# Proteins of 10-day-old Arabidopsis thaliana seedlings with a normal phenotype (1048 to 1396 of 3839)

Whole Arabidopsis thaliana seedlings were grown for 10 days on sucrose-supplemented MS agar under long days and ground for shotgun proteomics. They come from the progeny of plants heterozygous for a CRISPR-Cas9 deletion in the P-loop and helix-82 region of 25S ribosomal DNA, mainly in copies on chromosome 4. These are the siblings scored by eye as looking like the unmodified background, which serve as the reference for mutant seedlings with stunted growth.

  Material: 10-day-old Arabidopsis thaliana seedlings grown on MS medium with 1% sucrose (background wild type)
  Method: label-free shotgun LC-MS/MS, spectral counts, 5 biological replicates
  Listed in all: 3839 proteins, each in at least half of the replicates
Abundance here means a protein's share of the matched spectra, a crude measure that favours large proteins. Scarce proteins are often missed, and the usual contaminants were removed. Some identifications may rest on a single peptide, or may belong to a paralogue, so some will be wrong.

1048. SBT1.8, Subtilisin-like protease SBT1.8: 0.026%
1049. MUR1, GDP-mannose 4,6 dehydratase 2: 0.026%
1050. TGD2, Protein TRIGALACTOSYLDIACYLGLYCEROL 2, chloroplastic: 0.026%
1051. At1g78850, EP1-like glycoprotein 3: 0.026%
1052. At1g41830, SKU5-similar 6: 0.026%
1053. 4CLL7, 4-coumarate--CoA ligase-like 7: 0.026%
1054. RPN2A, 26S proteasome non-ATPase regulatory subunit 1 homolog A: 0.026%
1055. IDH1, Isocitrate dehydrogenase [NAD] regulatory subunit 1, mitochondrial: 0.026%
1056. At1g27090, glycine-rich protein: 0.026%
1057. TIF3C1, Eukaryotic translation initiation factor 3 subunit C: 0.026%
1058. MAM1, Methylthioalkylmalate synthase 1, chloroplastic: 0.026%
1059. APR2, 5'-adenylylsulfate reductase 2, chloroplastic: 0.026%
1060. RAT5, Histone H2A.6: 0.026%
1061. At4g31480, Coatomer subunit beta-1: 0.026%
1062. DHQS, 3-dehydroquinate synthase, chloroplastic: 0.026%
1063. SDH1-1, Succinate dehydrogenase [ubiquinone] flavoprotein subunit 1, mitochondrial: 0.026%
1064. UBP6, Ubiquitin carboxyl-terminal hydrolase 6: 0.026%
1065. PAG1, Proteasome subunit alpha type-3: 0.026%
1066. RPS9C, Small ribosomal subunit protein uS4y: 0.026%
1067. RPL29, Large ribosomal subunit protein uL29c: 0.026%
1068. PDF1B, Peptide deformylase 1B, chloroplastic/mitochondrial: 0.026%
1069. CAD4, Cinnamyl alcohol dehydrogenase 4: 0.026%
1070. SBE2.2, 1,4-alpha-glucan-branching enzyme 2-2, chloroplastic/amyloplastic: 0.026%
1071. At1g67680, SRP72 RNA-binding domain: 0.026%
1072. RPS15C, Small ribosomal subunit protein uS19y: 0.026%
1073. GPX1, Phospholipid hydroperoxide glutathione peroxidase 1, chloroplastic: 0.026%
1074. ACX4, Acyl-coenzyme A oxidase 4, peroxisomal: 0.026%
1075. EMB2369, Leucine--tRNA ligase, chloroplastic/mitochondrial: 0.026%
1076. PAC1, Proteasome subunit alpha type-4-A: 0.026%
1077. At4g16260, Probable glucan endo-1,3-beta-glucosidase At4g16260: 0.026%
1078. PPI1, Proton pump-interactor 1: 0.026%
1079. SDR1, (+)-neomenthol dehydrogenase: 0.026%
1080. PMM, Phosphomannomutase: 0.026%
1081. RPS20, Small ribosomal subunit protein bS20c: 0.026%
1082. RBP47A, Polyadenylate-binding protein RBP47A: 0.026%
1083. At3g08947, ARM repeat superfamily protein: 0.026%
1084. CAO, Signal recognition particle 43 kDa protein, chloroplastic: 0.026%
1085. ASP3, Aspartate aminotransferase 3, chloroplastic: 0.026%
1086. SUR1, S-alkyl-thiohydroximate lyase SUR1: 0.026%
1087. EMB2761, Threonine--tRNA ligase, chloroplastic/mitochondrial 2: 0.026%
1088. AK1, Aspartokinase 1, chloroplastic: 0.026%
1089. PHB1, Prohibitin-1, mitochondrial: 0.025%
1090. At1g65270, unknown protein: 0.025%
1091. PTAC10, Protein PLASTID TRANSCRIPTIONALLY ACTIVE 10: 0.025%
1092. BTF3, Basic transcription factor 3: 0.025%
1093. CAS1, Cycloartenol synthase: 0.025%
1094. TRN1, Transportin-1: 0.025%
1095. PPD4, PsbP domain-containing protein 4, chloroplastic: 0.025%
1096. AT1G74910.3, ADP-glucose pyrophosphorylase family protein: 0.025%
1097. PIP1-1, Aquaporin PIP1-1: 0.025%
1098. SYT1, Synaptotagmin-1: 0.025%
1099. BRR2A, DExH-box ATP-dependent RNA helicase DExH12: 0.025%
1100. At2g33220, NADH dehydrogenase [ubiquinone] 1 alpha subcomplex subunit 13-B: 0.025%
1101. RH37, DEAD-box ATP-dependent RNA helicase 37: 0.025%
1102. ADF3, Actin-depolymerizing factor 3: 0.025%
1103. At1g12230, Aldolase superfamily protein: 0.025%
1104. VEP1, 3-oxo-Delta(4,5)-steroid 5-beta-reductase: 0.025%
1105. RABB1B, Ras-related protein RABB1b: 0.025%
1106. PSL5, Probable glucan 1,3-alpha-glucosidase: 0.025%
1107. At5g17530, phosphoglucosamine mutase family protein: 0.025%
1108. HAT, Zinc finger BED domain-containing protein DAYSLEEPER: 0.025%
1109. BCAT3, Branched-chain-amino-acid aminotransferase 3, chloroplastic: 0.025%
1110. EIF2B, Eukaryotic translation initiation factor 2 subunit beta: 0.025%
1111. SAR1A, Small COPII coat GTPase SAR1A: 0.025%
1112. At4g02580, NADH dehydrogenase [ubiquinone] flavoprotein 2, mitochondrial: 0.025%
1113. NOP5-1, Probable nucleolar protein 5-1: 0.025%
1114. RPL32A, Large ribosomal subunit protein eL32z: 0.025%
1115. RPL32B, Large ribosomal subunit protein eL32y: 0.025%
1116. PP2AA1, Serine/threonine-protein phosphatase 2A 65 kDa regulatory subunit A alpha isoform: 0.025%
1117. BAM2, Beta-amylase 2, chloroplastic: 0.025%
1118. At3g56130, biotin/lipoyl attachment domain-containing protein: 0.025%
1119. At5g66530, Galactose mutarotase-like superfamily protein: 0.025%
1120. SMT1, Cycloartenol-C-24-methyltransferase: 0.025%
1121. PLAT2, PLAT domain-containing protein 2: 0.025%
1122. CWINV1, Beta-fructofuranosidase, insoluble isoenzyme CWINV1: 0.025%
1123. NAD9, NADH dehydrogenase [ubiquinone] iron-sulfur protein 3: 0.025%
1124. At3g26720, Alpha-mannosidase At3g26720: 0.025%
1125. At3g18860, transducin family protein / WD-40 repeat family protein: 0.025%
1126. BXL7, Probable beta-D-xylosidase 7: 0.025%
1127. DAPF, Diaminopimelate epimerase, chloroplastic: 0.025%
1128. At5g08530, NADH dehydrogenase [ubiquinone] flavoprotein 1, mitochondrial: 0.025%
1129. AKR2B, Ankyrin repeat domain-containing protein 2B: 0.025%
1130. At4g39970, Haloacid dehalogenase-like hydrolase domain-containing protein At4g39970: 0.025%
1131. FAX3, Protein FATTY ACID EXPORT 3, chloroplastic: 0.025%
1132. NTF2B, Nuclear transport factor 2B: 0.025%
1133. CAD1, Probable cinnamyl alcohol dehydrogenase 1: 0.025%
1134. LIL3.2, Light-harvesting complex-like protein 3 isotype 2, chloroplastic: 0.025%
1135. PAE7, Pectin acetylesterase 7: 0.025%
1136. FDH, 3-ketoacyl-CoA synthase 10: 0.025%
1137. At3g43540, Protein of unknown function (DUF1350): 0.024%
1138. MLP329, MLP-like protein 329: 0.024%
1139. RABA1C, Ras-related protein RABA1c: 0.024%
1140. U2A', U2 small nuclear ribonucleoprotein A': 0.024%
1141. AHASS2, Acetolactate synthase small subunit 2, chloroplastic: 0.024%
1142. ABCF4, ABC transporter F family member 4: 0.024%
1143. PMI1, Protein PLASTID MOVEMENT IMPAIRED 1: 0.024%
1144. ABC1K8, Protein ACTIVITY OF BC1 COMPLEX KINASE 8, chloroplastic: 0.024%
1145. ABC1K3, Protein ACTIVITY OF BC1 COMPLEX KINASE 3, chloroplastic: 0.024%
1146. G6PD3, Glucose-6-phosphate 1-dehydrogenase 3, chloroplastic: 0.024%
1147. OVA3, Glutamate--tRNA ligase, chloroplastic/mitochondrial: 0.024%
1148. PNSL3, Photosynthetic NDH subunit of lumenal location 3, chloroplastic: 0.024%
1149. GET3B, ATPase GET3B: 0.024%
1150. CLPT2, ATP-dependent Clp protease ATP-binding subunit CLPT2, chloroplastic: 0.024%
1151. GLB1, Nitrogen regulatory protein P-II homolog: 0.024%
1152. RPL22C, Large ribosomal subunit protein eL22y: 0.024%
1153. RPS9, Small ribosomal subunit protein uS9c: 0.024%
1154. UXS5, UDP-glucuronic acid decarboxylase 5: 0.024%
1155. PYRB, Aspartate carbamoyltransferase, chloroplastic: 0.024%
1156. rpl14, Large ribosomal subunit protein uL14c: 0.024%
1157. PME18, Pectinesterase/pectinesterase inhibitor 18: 0.024%
1158. PAD2, Proteasome subunit alpha type-7-B: 0.024%
1159. ARD2, Acireductone dioxygenase 2: 0.024%
1160. RPS16C, Small ribosomal subunit protein uS9x: 0.024%
1161. AT4G30720.1, FAD/NAD(P)-binding oxidoreductase family protein: 0.024%
1162. At5g24490, 30S ribosomal protein, putative: 0.024%
1163. AT4G17100.1: 0.024%
1164. YCF54, Protein YCF54, chloroplastic: 0.024%
1165. SSL9, Protein STRICTOSIDINE SYNTHASE-LIKE 9: 0.024%
1166. At5g46580, Pentatricopeptide repeat-containing protein At5g46580, chloroplastic: 0.024%
1167. PIP2-1, Aquaporin PIP2-1: 0.024%
1168. At2g21530, SMAD/FHA domain-containing protein: 0.024%
1169. CYP97C1, Carotene epsilon-monooxygenase, chloroplastic: 0.024%
1170. RPL28C, Large ribosomal subunit protein eL28y: 0.024%
1171. At5g19440, NAD(P)-binding Rossmann-fold superfamily protein: 0.024%
1172. At3g56460, GroES-like zinc-binding alcohol dehydrogenase family protein: 0.024%
1173. FTSH4, ATP-dependent zinc metalloprotease FTSH 4, mitochondrial: 0.024%
1174. PNSB2, Photosynthetic NDH subunit of subcomplex B 2, chloroplastic: 0.024%
1175. clpP1, Chloroplastic ATP-dependent Clp protease proteolytic subunit 1: 0.024%
1176. At3g62560, Ras-related small GTP-binding family protein: 0.024%
1177. LTA3, Dihydrolipoyllysine-residue acetyltransferase component 1 of pyruvate dehydrogenase complex, mitochondrial: 0.024%
1178. AKR4C8, Aldo-keto reductase family 4 member C8: 0.024%
1179. CURT1B, Protein CURVATURE THYLAKOID 1B, chloroplastic: 0.024%
1180. GDPDL3, Glycerophosphodiester phosphodiesterase GDPDL3: 0.024%
1181. PNSB1, Photosynthetic NDH subunit of subcomplex B 1, chloroplastic: 0.024%
1182. RAF1.1, Rubisco accumulation factor 1.1, chloroplastic: 0.024%
1183. MSBP1, Membrane steroid-binding protein 1: 0.024%
1184. At5g64460, Phosphoglycerate mutase-like protein 1: 0.024%
1185. RH38, DEAD-box ATP-dependent RNA helicase 38: 0.024%
1186. RABA2A, Ras-related protein RABA2a: 0.024%
1187. SSU1, 3-isopropylmalate dehydratase small subunit 1: 0.024%
1188. SAL1, 3'(2'),5'-bisphosphate nucleotidase 1: 0.024%
1189. HMGS, Hydroxymethylglutaryl-CoA synthase: 0.024%
1190. FKBP62, Peptidyl-prolyl cis-trans isomerase FKBP62: 0.024%
1191. At2g40660, Nucleic acid-binding, OB-fold-like protein: 0.024%
1192. At5g48480, Uncharacterized protein At5g48480: 0.024%
1193. At1g78820, EP1-like glycoprotein 1: 0.023%
1194. At4g26870, Aspartate--tRNA ligase 1, cytoplasmic: 0.023%
1195. EMB1144, Chorismate synthase, chloroplastic: 0.023%
1196. AT5G43960.2, Nuclear transport factor 2 (NTF2) family protein with RNA binding (RRM-RBD-RNP motifs) domain: 0.023%
1197. RPN8A, 26S proteasome non-ATPase regulatory subunit 7 homolog A: 0.023%
1198. SOT16, Cytosolic sulfotransferase 16: 0.023%
1199. SAR1B, Small COPII coat GTPase SAR1B: 0.023%
1200. CXE12, Probable carboxylesterase 12: 0.023%
1201. At5g42100, Glucan endo-1,3-beta-glucosidase 10: 0.023%
1202. AT3G53990.1, Adenine nucleotide alpha hydrolases-like superfamily protein: 0.023%
1203. RABG3C, Ras-related protein RABG3c: 0.023%
1204. GATA, Glutamyl-tRNA(Gln) amidotransferase subunit A, chloroplastic/mitochondrial: 0.023%
1205. At5g25754, RNA polymerase I-associated factor PAF67: 0.023%
1206. VHA-F, V-type proton ATPase subunit F: 0.023%
1207. PLC2, Phosphoinositide phospholipase C 2: 0.023%
1208. At1g23180, ARM repeat superfamily protein: 0.023%
1209. OXP1, 5-oxoprolinase 1: 0.023%
1210. RABE1D, Ras-related protein RABE1d: 0.023%
1211. At3g16530, Lectin-like protein At3g16530: 0.023%
1212. IF3-2, Translation initiation factor IF3-2, chloroplastic: 0.023%
1213. RD21A, Cysteine proteinase RD21A: 0.023%
1214. OVA9, Glutamine--tRNA ligase, cytoplasmic: 0.023%
1215. IPP1, Isopentenyl-diphosphate Delta-isomerase I, chloroplastic: 0.023%
1216. RPL9D, Large ribosomal subunit protein uL6x: 0.023%
1217. EIF4B2, Eukaryotic translation initiation factor 4B2: 0.023%
1218. PK, Pyridoxal kinase: 0.023%
1219. CINV1, Alkaline/neutral invertase CINV1: 0.023%
1220. VLN3, Villin-3: 0.023%
1221. FLS1, Flavonol synthase/flavanone 3-hydroxylase: 0.023%
1222. ADNT1, Mitochondrial adenine nucleotide transporter ADNT1: 0.023%
1223. COR15B, Protein COLD-REGULATED 15B, chloroplastic: 0.023%
1224. GAPCP2, Glyceraldehyde-3-phosphate dehydrogenase GAPCP2, chloroplastic: 0.023%
1225. NIA2, Nitrate reductase [NADH] 2: 0.023%
1226. At5g13030, unknown protein: 0.023%
1227. PDX2, Probable pyridoxal 5'-phosphate synthase subunit PDX2: 0.023%
1228. UGT74D1, UDP-glycosyltransferase 74D1: 0.023%
1229. SUFE1, SufE-like protein 1, chloroplastic/mitochondrial: 0.023%
1230. PAB, Protein IN CHLOROPLAST ATPASE BIOGENESIS, chloroplastic: 0.023%
1231. At4g13360, 3-hydroxyisobutyryl-CoA hydrolase-like protein 3, mitochondrial: 0.023%
1232. SKU5, Monocopper oxidase-like protein SKU5: 0.023%
1233. At1g22410, Class-II DAHP synthetase family protein: 0.023%
1234. UP3, Stress-response A/B barrel domain-containing protein UP3: 0.023%
1235. HP30-1, Chloroplastic import inner membrane translocase subunit HP30-1: 0.023%
1236. ARD3, Acireductone dioxygenase 3: 0.023%
1237. LAP3, Leucine aminopeptidase 3, chloroplastic: 0.023%
1238. VLN2, Villin-2: 0.023%
1239. RABG3B, Ras-related protein RABG3b: 0.023%
1240. DRP1C, Phragmoplastin DRP1C: 0.023%
1241. At3g15090, GroES-like zinc-binding alcohol dehydrogenase family protein: 0.023%
1242. GSTL2, Glutathione S-transferase L2, chloroplastic: 0.023%
1243. RABG3E, Ras-related protein RABG3e: 0.023%
1244. At2g33410, RNA-binding (RRM/RBD/RNP motifs) family protein: 0.023%
1245. ABC1K1, Protein ACTIVITY OF BC1 COMPLEX KINASE 1, chloroplastic: 0.023%
1246. PFP-ALPHA2, Pyrophosphate--fructose 6-phosphate 1-phosphotransferase subunit alpha 2: 0.023%
1247. FER3, Ferritin-3, chloroplastic: 0.023%
1248. At1g79990, Coatomer subunit beta'-1: 0.022%
1249. At1g52670, Single hybrid motif superfamily protein: 0.022%
1250. PER71, Peroxidase 71: 0.022%
1251. RPN9A, 26S proteasome non-ATPase regulatory subunit 13 homolog A: 0.022%
1252. ACLA-3, ATP-citrate synthase alpha chain protein 3: 0.022%
1253. PYRE-F, Uridine 5'-monophosphate synthase: 0.022%
1254. OTC, Ornithine transcarbamylase, chloroplastic: 0.022%
1255. ACBP4, Acyl-CoA-binding domain-containing protein 4: 0.022%
1256. UBA2, Ubiquitin-activating enzyme E1 2: 0.022%
1257. NMT1, Phosphoethanolamine N-methyltransferase 1: 0.022%
1258. RABA1B, Ras-related protein RABA1b: 0.022%
1259. At4g12590, Protein of unknown function DUF106, transmembrane: 0.022%
1260. RAN1, GTP-binding nuclear protein Ran-1: 0.022%
1261. PAA2, Proteasome subunit alpha type-6-B: 0.022%
1262. RPL13AD, Large ribosomal subunit protein uL13w: 0.022%
1263. PES1, Phytyl ester synthase 1, chloroplastic: 0.022%
1264. DJA6, Chaperone protein dnaJ A6, chloroplastic: 0.022%
1265. RPN13, 26S proteasome regulatory subunit RPN13: 0.022%
1266. PATL3, Patellin-3: 0.022%
1267. RD21B, Probable cysteine protease RD21B: 0.022%
1268. SPS2, Solanesyl diphosphate synthase 2, chloroplastic: 0.022%
1269. NDPK3, Nucleoside diphosphate kinase III, chloroplastic/mitochondrial: 0.022%
1270. AT4G16450.1, unknown protein: 0.022%
1271. HINT1, Adenylylsulfatase HINT1: 0.022%
1272. SCY1, Preprotein translocase subunit SCY1, chloroplastic: 0.022%
1273. ATP1, Probable pterin-4-alpha-carbinolamine dehydratase, chloroplastic: 0.022%
1274. DSP4, Phosphoglucan phosphatase DSP4, chloroplastic: 0.022%
1275. IGMT4, Indole glucosinolate O-methyltransferase 4: 0.022%
1276. ORP3C, Oxysterol-binding protein-related protein 3C: 0.022%
1277. PER45, Peroxidase 45: 0.022%
1278. MEE4, NADH dehydrogenase [ubiquinone] 1 alpha subcomplex subunit 13-A: 0.022%
1279. AOC2, Allene oxide cyclase 2, chloroplastic: 0.022%
1280. MLP43, MLP-like protein 43: 0.022%
1281. UXS2, UDP-glucuronic acid decarboxylase 2: 0.022%
1282. RPS13A, Small ribosomal subunit protein uS15z: 0.022%
1283. CHI3, Probable chalcone--flavanone isomerase 3: 0.022%
1284. XTH4, Xyloglucan endotransglucosylase/hydrolase protein 4: 0.022%
1285. VHA-d1, V-type proton ATPase subunit d1: 0.022%
1286. EBM, Mannosylglycoprotein endo-beta-mannosidase: 0.022%
1287. AT5G38530.1, tryptophan synthase beta type 2: 0.022%
1288. HPCA1, Leucine-rich repeat receptor protein kinase HPCA1: 0.022%
1289. At4g30310, FGGY family of carbohydrate kinase: 0.022%
1290. At2g21160, Translocon-associated protein subunit alpha: 0.022%
1291. RABB1C, Ras-related protein RABB1c: 0.022%
1292. DRG3, Developmentally-regulated G-protein 3: 0.022%
1293. FLAP1, FLUCTUATING-LIGHT-ACCLIMATION protein 1, chloroplastic: 0.022%
1294. SE, Serrate RNA effector molecule: 0.022%
1295. OEP64, Outer envelope protein 64, chloroplastic: 0.022%
1296. LYSA1, Diaminopimelate decarboxylase 1, chloroplastic: 0.022%
1297. PHB4, Prohibitin-4, mitochondrial: 0.022%
1298. PKP3, Plastidial pyruvate kinase 3, chloroplastic: 0.022%
1299. UBC36, Ubiquitin-conjugating enzyme E2 36: 0.021%
1300. GPAT4, Glycerol-3-phosphate 2-O-acyltransferase 4: 0.021%
1301. SYCO, Cysteine--tRNA ligase, chloroplastic/mitochondrial: 0.021%
1302. At1g02080, transcription regulators: 0.021%
1303. MSI4, WD-40 repeat-containing protein MSI4: 0.021%
1304. FZL, Probable transmembrane GTPase FZO-like, chloroplastic: 0.021%
1305. RABD2A, Ras-related protein RABD2a: 0.021%
1306. AT5G41970.1, Metal-dependent protein hydrolase: 0.021%
1307. At3g47070, LOCATED IN: thylakoid, chloroplast thylakoid membrane, chloroplast, chloroplast envelope: 0.021%
1308. PSAE1, Photosystem I reaction center subunit IV A, chloroplastic: 0.021%
1309. PCNA2, Proliferating cell nuclear antigen 2: 0.021%
1310. THIC, Phosphomethylpyrimidine synthase, chloroplastic: 0.021%
1311. RBP45B, Polyadenylate-binding protein RBP45B: 0.021%
1312. ACR12, ACT domain-containing protein ACR12: 0.021%
1313. At1g80480, plastid transcriptionally active 17: 0.021%
1314. RABF1, Ras-related protein RABF1: 0.021%
1315. E1 ALPHA, Pyruvate dehydrogenase E1 component subunit alpha-1, mitochondrial: 0.021%
1316. SDH2-1, Succinate dehydrogenase [ubiquinone] iron-sulfur subunit 1, mitochondrial: 0.021%
1317. PRP39-1, Pre-mRNA-processing factor 39-1: 0.021%
1318. At2g44920, Thylakoid lumenal 15 kDa protein 1, chloroplastic: 0.021%
1319. At5g07030, Eukaryotic aspartyl protease family protein: 0.021%
1320. At1g50380, Prolyl oligopeptidase family protein: 0.021%
1321. At3g49470, Nascent polypeptide-associated complex subunit alpha-like protein 2: 0.021%
1322. MIRO1, Mitochondrial Rho GTPase 1: 0.021%
1323. MENB, 1,4-dihydroxy-2-naphthoyl-CoA synthase, peroxisomal: 0.021%
1324. RPL15A, Large ribosomal subunit protein eL15z: 0.021%
1325. NIFS1, Cysteine desulfurase, mitochondrial: 0.021%
1326. RPL21A, Large ribosomal subunit protein eL21z/eL21y: 0.021%
1327. CYP97A3, Protein LUTEIN DEFICIENT 5, chloroplastic: 0.021%
1328. RPS20B, Small ribosomal subunit protein uS10y: 0.021%
1329. PTAC14, Protein PLASTID TRANSCRIPTIONALLY ACTIVE 14: 0.021%
1330. RER4, Protein RETICULATA-RELATED 4, chloroplastic: 0.021%
1331. At4g23680, Polyketide cyclase/dehydrase and lipid transport superfamily protein: 0.021%
1332. PROC1, Pyrroline-5-carboxylate reductase: 0.021%
1333. At1g62640, Beta-ketoacyl-[acyl-carrier-protein] synthase III, chloroplastic: 0.021%
1334. SEC10a, Exocyst complex component SEC10a: 0.021%
1335. At5g45170, Haloacid dehalogenase-like hydrolase (HAD) superfamily protein: 0.021%
1336. AT1G15140.1, FAD/NAD(P)-binding oxidoreductase: 0.021%
1337. CITRX, Thioredoxin-like protein CITRX, chloroplastic: 0.021%
1338. At3g53180, glutamate-ammonia ligases: 0.021%
1339. AT5G26260.1, TRAF-like family protein: 0.021%
1340. STR11, Rhodanese-like domain-containing protein 11, chloroplastic: 0.021%
1341. UGT78D2, Flavonol 3-O-glucosyltransferase: 0.021%
1342. RABE1C, Ras-related protein RABE1c: 0.021%
1343. FKFBP, 6-phosphofructo-2-kinase/fructose-2,6-bisphosphatase: 0.021%
1344. ALPHA-ADR, AP-2 complex subunit alpha-1: 0.021%
1345. PHOT2, Phototropin-2: 0.021%
1346. DRG1, Developmentally-regulated G-protein 1: 0.021%
1347. PBE1, Proteasome subunit beta type-5-A: 0.021%
1348. CLPR1, ATP-dependent Clp protease proteolytic subunit-related protein 1, chloroplastic: 0.021%
1349. KTI5, Kunitz trypsin inhibitor 5: 0.021%
1350. HXK2, Hexokinase-2: 0.021%
1351. RFS6, Probable galactinol--sucrose galactosyltransferase 6: 0.021%
1352. MMT1, Methionine S-methyltransferase: 0.021%
1353. RPL30A, Large ribosomal subunit protein eL30z: 0.021%
1354. SKP1A, SKP1-like protein 1A: 0.021%
1355. ATJ2, Chaperone protein dnaJ 2: 0.021%
1356. SHM3, Serine hydroxymethyltransferase 3, chloroplastic: 0.021%
1357. PER3, Peroxidase 3: 0.021%
1358. At5g11420, BIIDXI-like protein At5g11420: 0.021%
1359. DRP1E, Phragmoplastin DRP1E: 0.021%
1360. GAMMACAL1, Gamma carbonic anhydrase-like 1, mitochondrial: 0.021%
1361. TL17, Thylakoid lumenal 17.4 kDa protein, chloroplastic: 0.021%
1362. PTAC5, Protein disulfide isomerase pTAC5, chloroplastic: 0.021%
1363. GAMMACAL2, Gamma carbonic anhydrase-like 2, mitochondrial: 0.021%
1364. GSTU20, Glutathione S-transferase U20: 0.021%
1365. SKL2, Probable inactive shikimate kinase like 2, chloroplastic: 0.021%
1366. PBA1, Proteasome subunit beta type-6: 0.021%
1367. RABH1B, Ras-related protein RABH1b: 0.02%
1368. CYP37, Peptidyl-prolyl cis-trans isomerase CYP37, chloroplastic: 0.02%
1369. XTH7, Probable xyloglucan endotransglucosylase/hydrolase protein 7: 0.02%
1370. rps8, Small ribosomal subunit protein uS8c: 0.02%
1371. VHA-d2, V-type proton ATPase subunit d2: 0.02%
1372. PSB27-1, Photosystem II repair protein PSB27-H1, chloroplastic: 0.02%
1373. AT1G29310.1, SecY protein transport family protein: 0.02%
1374. SNX1, Sorting nexin 1: 0.02%
1375. HST, Shikimate O-hydroxycinnamoyltransferase: 0.02%
1376. G6PD6, Glucose-6-phosphate 1-dehydrogenase 6, cytoplasmic: 0.02%
1377. RABG3A, Ras-related protein RABG3a: 0.02%
1378. SPS1, Sucrose-phosphate synthase 1: 0.02%
1379. HS1, Stress-response A/B barrel domain-containing protein HS1: 0.02%
1380. TGG4, Myrosinase 4: 0.02%
1381. IDH2, Isocitrate dehydrogenase [NAD] regulatory subunit 2, mitochondrial: 0.02%
1382. PCNA, Proliferating cellular nuclear antigen 1: 0.02%
1383. PFK7, ATP-dependent 6-phosphofructokinase 7: 0.02%
1384. CBSX2, CBS domain-containing protein CBSX2, chloroplastic: 0.02%
1385. PCS1, Glutathione gamma-glutamylcysteinyltransferase 1: 0.02%
1386. At4g18440, L-Aspartase-like family protein: 0.02%
1387. BAG7, BAG family molecular chaperone regulator 7: 0.02%
1388. FLU, Protein FLUORESCENT IN BLUE LIGHT, chloroplastic: 0.02%
1389. At5g52840, Probable NADH dehydrogenase [ubiquinone] 1 alpha subcomplex subunit 5, mitochondrial: 0.02%
1390. ASNAP2, Alpha-soluble NSF attachment protein 2: 0.02%
1391. RABA4B, Ras-related protein RABA4b: 0.02%
1392. KCR1, Very-long-chain 3-oxoacyl-CoA reductase 1: 0.02%
1393. LRR-RLK, Probable leucine-rich repeat receptor-like serine/threonine-protein kinase At3g14840: 0.02%
1394. At1g58270, TRAF-like family protein: 0.02%
1395. WHY3, Single-stranded DNA-binding protein WHY3, chloroplastic: 0.02%
1396. NDPK2, Nucleoside diphosphate kinase II, chloroplastic: 0.02%